**ZNF573 – Zinc finger protein 573 in Homo sapiens**

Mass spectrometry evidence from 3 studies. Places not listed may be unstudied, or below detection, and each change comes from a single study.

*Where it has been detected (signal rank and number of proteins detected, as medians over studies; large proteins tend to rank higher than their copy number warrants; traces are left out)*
* SW620 cells  no. 4900 of 7200 (1 study)

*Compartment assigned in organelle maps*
* nucleus  NCI-H727 cells

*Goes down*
* human HEK293 cells | BI03058451 (1 µM, 24 h) vs DMSO | 2.1-fold (n=3)
* human HEK293 cells | cycloheximide (100 µg/ml, 24 h) vs DMSO | 2.5-fold (n=3)
* human HEK293 cells | CC-885 (1 µM, 24 h) vs DMSO | 2.2-fold (n=3)